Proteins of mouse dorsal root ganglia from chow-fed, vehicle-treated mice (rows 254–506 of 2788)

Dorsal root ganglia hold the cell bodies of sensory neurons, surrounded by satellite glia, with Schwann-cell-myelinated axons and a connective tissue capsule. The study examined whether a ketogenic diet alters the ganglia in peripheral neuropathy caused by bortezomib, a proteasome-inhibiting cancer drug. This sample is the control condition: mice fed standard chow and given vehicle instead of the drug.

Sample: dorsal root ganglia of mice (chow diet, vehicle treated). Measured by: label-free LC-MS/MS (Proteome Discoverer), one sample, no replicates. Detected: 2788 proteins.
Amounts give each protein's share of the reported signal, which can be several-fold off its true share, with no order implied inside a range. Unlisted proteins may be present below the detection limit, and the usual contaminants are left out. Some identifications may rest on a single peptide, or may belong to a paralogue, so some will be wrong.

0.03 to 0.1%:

| Gene name | Name |
| --- | --- |
| Actn4 | Alpha-actinin-4 |
| Add1 | Alpha-adducin |
| Ahcy | Adenosylhomocysteinase |
| Aimp2 | Aminoacyl tRNA synthase complex-interacting multifunctional protein 2 |
| Akap12 | A-kinase anchor protein 12 |
| Aldoc | Fructose-bisphosphate aldolase C |
| Anpep | Aminopeptidase N |
| Ap1b1 | AP-1 complex subunit beta-1 |
| Ap2b1 | AP-2 complex subunit beta |
| Apoe | Apolipoprotein E |
| Arf5 | ADP-ribosylation factor 5 |
| Aspa | Aspartoacylase |
| Atp1a3 | Sodium/potassium-transporting ATPase subunit alpha |
| Atp2a1 | Sarcoplasmic/endoplasmic reticulum calcium ATPase 1 |
| Atp5mf | ATP synthase F(0) complex subunit f, mitochondrial |
| Atp6v1b2 | V-type proton ATPase subunit B, brain isoform |
| Bgn | Biglycan |
| Ca3 | Carbonic anhydrase 3 |
| Calu | Calumenin |
| Capn2 | Calpain-2 catalytic subunit |
| Capns1 | Calpain small subunit 1 |
| Cat | Catalase |
| Cct2 | T-complex protein 1 subunit beta |
| Cct7 | T-complex protein 1 subunit eta |
| Cdc42 | Cell division control protein 42 homolog |
| Cds2 | Phosphatidate cytidylyltransferase 2 |
| Ckm | Creatine kinase M-type |
| Col12a1 | Collagen alpha-1(XII) chain |
| Col4a2 | Collagen alpha-2(IV) chain |
| Cpne6 | Copine-6 |
| Cryab | Alpha-crystallin B chain |
| Ctsb | Cathepsin B |
| Cyb5r3 | NADH-cytochrome b5 reductase 3 |
| Dctn1 | Dynactin subunit 1 |
| Ddx5 | Probable ATP-dependent RNA helicase DDX5 |
| Dlst | Dihydrolipoyllysine-residue succinyltransferase component of 2-oxoglutarate dehydrogenase complex, mitochondrial |
| Dnm1l | Dynamin-1-like protein |
| Dync1i2 | Cytoplasmic dynein 1 intermediate chain 2 |
| Eef1a1 | Elongation factor 1-alpha 1 |
| Ehd2 | EH domain-containing protein 2 |
| Esyt1 | Extended synaptotagmin-1 |
| Fabp4 | Fatty acid-binding protein, adipocyte |
| Farsa | Phenylalanine--tRNA ligase alpha subunit |
| Farsb | Phenylalanine--tRNA ligase beta subunit |
| Fdps | Farnesyl pyrophosphate synthase |
| Fus | RNA-binding protein FUS |
| Fxr2 | FMR1 autosomal homolog 2 |
| Gatd3 | Glutamine amidotransferase-like class 1 domain-containing protein 3, mitochondrial |
| Gdi2 | Rab GDP dissociation inhibitor beta |
| Glud1 | Glutamate dehydrogenase 1, mitochondrial |
| Gm49804 | Small ribosomal subunit protein eS10 |
| Gmfb | Glia maturation factor beta |
| Gnai2 | Guanine nucleotide-binding protein G(i) subunit alpha-2 |
| Gstm1 | Glutathione S-transferase |
| Hacd3 | Very-long-chain (3R)-3-hydroxyacyl-CoA dehydratase 3 |
| Hars1 | Histidine--tRNA ligase, cytoplasmic |
| Hmgcs2 | Hydroxymethylglutaryl-CoA synthase, mitochondrial |
| Hnrnpa3 | Heterogeneous nuclear ribonucleoprotein A3 |
| Hnrnpc | Heterogeneous nuclear ribonucleoproteins C1/C2 |
| Hnrnpd | Heterogeneous nuclear ribonucleoprotein D0 |
| Hnrnph1 | Heterogeneous nuclear ribonucleoprotein H1 |
| Hnrnpl | Heterogeneous nuclear ribonucleoprotein L |
| Hnrnpm | Heterogeneous nuclear ribonucleoprotein M |
| Hnrnpu | Heterogeneous nuclear ribonucleoprotein U |
| Iars1 | Isoleucine--tRNA ligase, cytoplasmic |
| Itgb4 | Integrin beta-4 |
| Klc1 | Kinesin light chain |
| Ktn1 | Kinectin 1 |
| Lama4 | Laminin subunit alpha-4 |
| Lars1 | Leucine--tRNA ligase, cytoplasmic |
| Lmnb1 | Lamin-B1 |
| Lrrc59 | Leucine-rich repeat-containing protein 59 |
| Mag | Myelin-associated glycoprotein |
| Mapk1 | Mitogen-activated protein kinase 1 |
| Mapk3 | Mitogen-activated protein kinase |
| Myh1 | Myosin-1 |
| Myl6 | Myosin light polypeptide 6 |
| Ncam1 | Neural cell adhesion molecule 1 |
| Ndufa9 | NADH dehydrogenase [ubiquinone] 1 alpha subcomplex subunit 9, mitochondrial |
| Nme1nme2 | Nucleoside diphosphate kinase |
| Nono | Non-POU domain-containing octamer-binding protein |
| Pabpc1 | Polyadenylate-binding protein 1 |
| Park7 | Parkinson disease protein 7 homolog |
| Pdia6 | Protein disulfide-isomerase A6 |
| Pfkm | ATP-dependent 6-phosphofructokinase, muscle type |
| Pgam1 | Phosphoglycerate mutase 1 |
| Phb1 | Prohibitin 1 |
| Phgdh | D-3-phosphoglycerate dehydrogenase |
| Pmp2 | Myelin P2 protein |
| Prdx2 | Peroxiredoxin-2 |
| Prdx5 | Peroxiredoxin-5, mitochondrial |
| Prdx6 | Peroxiredoxin-6 |
| Prepl | Prolyl endopeptidase-like |
| Ptma | Prothymosin alpha |
| Pvalb | Parvalbumin alpha |
| Ran | GTP-binding nuclear protein Ran |
| Rap1gds1 | Rap1 GTPase-GDP dissociation stimulator 1 |
| Reep5 | Receptor expression-enhancing protein |
| Rhoa | Transforming protein RhoA |
| Rpl14 | Large ribosomal subunit protein eL14 |
| Rpl18 | Large ribosomal subunit protein eL18 |
| Rpl18a | Large ribosomal subunit protein eL20 |
| Rpl19 | Large ribosomal subunit protein eL19 |
| Rpl27a | Large ribosomal subunit protein uL15 |
| Rpl28 | Large ribosomal subunit protein eL28 |
| Rpl5 | Large ribosomal subunit protein uL18 |
| Rpl8 | Large ribosomal subunit protein uL2 |
| Rpl9-ps6 | Large ribosomal subunit protein uL6 |
| Rpn2 | Dolichyl-diphosphooligosaccharide--protein glycosyltransferase subunit 2 |
| Rps12 | 40S ribosomal protein S12 |
| Rps16 | Small ribosomal subunit protein uS9 |
| Rps17 | Small ribosomal subunit protein eS17 |
| Rps20 | Small ribosomal subunit protein uS10 |
| Rps25 | Small ribosomal subunit protein eS25 |
| Rps6 | Small ribosomal subunit protein eS6 |
| Rps8 | Small ribosomal subunit protein eS8 |
| Septin7 | Septin |
| Serbp1 | SERPINE1 mRNA-binding protein 1 |
| Serpinb6 | Serpin B6 |
| Sh3bgrl3 | SH3 domain-binding glutamic acid-rich-like protein 3 |
| Slc25a12 | Electrogenic aspartate/glutamate antiporter SLC25A12, mitochondrial |
| Slc35e2a | Solute carrier family 35 member E2A |
| Suclg1 | Succinate--CoA ligase [ADP/GDP-forming] subunit alpha, mitochondrial |
| Synm | Synemin |
| Tagln2 | Transgelin-2 |
| Ttr | Transthyretin |
| Uqcrc1 | Cytochrome b-c1 complex subunit 1, mitochondrial |
| Usp5 | Ubiquitin carboxyl-terminal hydrolase 5 |
| Utrn | Utrophin |
| Vat1l | Synaptic vesicle membrane protein VAT-1 homolog-like |
| Vwa1 | von Willebrand factor A domain-containing protein 1 |

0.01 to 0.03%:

| Gene | Protein name |
| --- | --- |
| Acaa2 | 3-ketoacyl-CoA thiolase, mitochondrial |
| Aimp1 | Aminoacyl tRNA synthetase complex-interacting multifunctional protein 1 |
| Akr1b1 | Aldo-keto reductase family 1 member B1 |
| Ankrd29 | Ankyrin repeat domain 29 |
| Anp32a | Acidic leucine-rich nuclear phosphoprotein 32 family member A |
| Anxa7 | Annexin |
| Apoa1 | Apolipoprotein A-I |
| Arl8a | ADP-ribosylation factor-like protein 8A |
| Atl1 | Atlastin-1 |
| Atp5pd | ATP synthase peripheral stalk subunit d, mitochondrial |
| Bag3 | BAG family molecular chaperone regulator 3 |
| Basp1 | Brain acid soluble protein 1 |
| Bsg | Basigin |
| Ca2 | Carbonic anhydrase 2 |
| Cadm4 | Cell adhesion molecule 4 |
| Camk2d | calcium/calmodulin-dependent protein kinase |
| Caprin1 | Caprin-1 |
| Chchd3 | MICOS complex subunit Mic19 |
| Ckap4 | Cytoskeleton-associated protein 4 |
| Clgn | Calmegin |
| Col14a1 | Collagen alpha-1(XIV) chain |
| Col15a1 | Collagen alpha-1(XV) chain |
| Col28a1 | Collagen alpha-1(XXVIII) chain |
| Col3a1 | Collagen alpha-1(III) chain |
| Col5a2 | Collagen alpha-2(V) chain |
| Copa | Coatomer subunit alpha |
| Cox6c | Cytochrome c oxidase subunit 6C |
| Cplx1 | Complexin-1 |
| Cpne3 | Copine-3 |
| Cycs | Cytochrome c, somatic |
| Dag1 | Dystroglycan 1 |
| Dbp | D site-binding protein |
| Dctn2 | Dynactin subunit 2 |
| Ddx1 | ATP-dependent RNA helicase DDX1 |
| Dmd | Dystrophin |
| Dnm1 | Dynamin-1 |
| Dsg4 | Desmoglein-4 |
| Dst | Dystonin |
| Dynll1 | Dynein light chain 1, cytoplasmic |
| Etfa | Electron transfer flavoprotein subunit alpha, mitochondrial |
| Fabp5 | Fatty acid-binding protein 5 |
| Fbxo2 | F-box only protein 2 |
| Fh | Fumarate hydratase, mitochondrial |
| Fkbp4 | Peptidyl-prolyl cis-trans isomerase FKBP4 |
| Gars1 | Glycine--tRNA ligase |
| Glo1 | Lactoylglutathione lyase |
| Glod4 | Glyoxalase domain-containing protein 4 |
| Gls | Glutaminase kidney isoform, mitochondrial |
| Gm45713 | Fms-related tyrosine kinase 3 ligand |
| Gnaq | Guanine nucleotide-binding protein G(q) subunit alpha |
| Hdlbp | Vigilin |
| Hint1 | Adenosine 5'-monophosphoramidase HINT1 |
| Itgb1 | Integrin beta-1 |
| Jam3 | Junctional adhesion molecule C |
| Khsrp | Far upstream element-binding protein 2 |
| Kif21a | Kinesin-like protein KIF21A |
| Kif5a | Kinesin heavy chain isoform 5A |
| Kpnb1 | Importin subunit beta-1 |
| Lcp1 | Plastin-2 |
| Lgals1 | Galectin-1 |
| M6pr | Cation-dependent mannose-6-phosphate receptor |
| Macroh2a1 | Core histone macro-H2A.1 |
| Mapre3 | Microtubule-associated protein RP/EB family member 3 |
| Mapt | Microtubule-associated protein |
| Mars1 | Methionine--tRNA ligase, cytoplasmic |
| Matr3 | Matrin-3 |
| Metap2 | Methionine aminopeptidase 2 |
| Myh11 | Myosin-11 |
| Nacad | NAC-alpha domain-containing protein 1 |
| Ndufv1 | NADH dehydrogenase [ubiquinone] flavoprotein 1, mitochondrial |
| Nid2 | Nidogen-2 |
| Nucb1 | Nucleobindin-1 |
| Nudc | Nuclear migration protein nudC |
| Pcbp2 | Poly(rC)-binding protein 2 |
| Pcx | Pyruvate carboxylase |
| Pdia4 | Protein disulfide-isomerase A4 |
| Pfkp | ATP-dependent 6-phosphofructokinase |
| Phb2 | Prohibitin-2 |
| Plp1 | Myelin proteolipid protein |
| Ppib | Peptidyl-prolyl cis-trans isomerase B |
| Psma1 | Proteasome subunit alpha type-1 |
| Psma4 | Proteasome subunit alpha type-4 |
| Psma5 | Proteasome subunit alpha type-5 |
| Rab11b | Ras-related protein Rab-11B |
| Rab5b | Ras-related protein Rab-5B |
| Rab7a | Ras-related protein Rab-7a |
| Rad23b | UV excision repair protein RAD23 homolog B |
| Ralb | Ras-related protein Ral-B |
| Rnh1 | Ribonuclease inhibitor |
| Rpl11 | Large ribosomal subunit protein uL5 |
| Rpl15 | Large ribosomal subunit protein eL15 |
| Rpl22 | Large ribosomal subunit protein eL22 |
| Rpl32 | Large ribosomal subunit protein eL32 |
| Rplp0 | Large ribosomal subunit protein uL10 |
| Rps21 | Small ribosomal subunit protein eS21 |
| Rps27 | Small ribosomal subunit protein eS27 |
| Rps28 | Small ribosomal subunit protein eS28 |
| Rrbp1 | Ribosome-binding protein 1 |
| Rtcb | RNA-splicing ligase RtcB homolog |
| S100a10 | Protein S100-A10 |
| Sars1 | Serine--tRNA ligase, cytoplasmic |
| Scp2 | Sterol carrier protein 2 |
| Sdha | Succinate dehydrogenase [ubiquinone] flavoprotein subunit, mitochondrial |
| Septin9 | Septin-9 |
| Slc12a2 | Solute carrier family 12, member 2 |
| Slc25a3 | Solute carrier family 25 member 3 |
| Snd1 | Staphylococcal nuclease domain-containing protein 1 |
| Sod1 | Superoxide dismutase [Cu-Zn] |
| Sri | Sorcin |
| St13 | Hsc70-interacting protein |
| Syncrip | Heterogeneous nuclear ribonucleoprotein Q |
| Tagln3 | Transgelin-3 |
| Tln2 | Talin 2 |
| Tomm70 | Mitochondrial import receptor subunit TOM70 |
| Tpm4 | Tropomyosin alpha-4 chain |
| Tubb4a | Tubulin beta-4A chain |
| Tufm | Elongation factor Tu, mitochondrial |
| Uso1 | General vesicular transport factor p115 |
| Vapa | Vesicle-associated membrane protein-associated protein A |
| Vapb | Vesicle-associated membrane protein, associated protein B and C |
| Vwa5a | von Willebrand factor A domain-containing protein 5A |
| Yars1 | Tyrosine--tRNA ligase |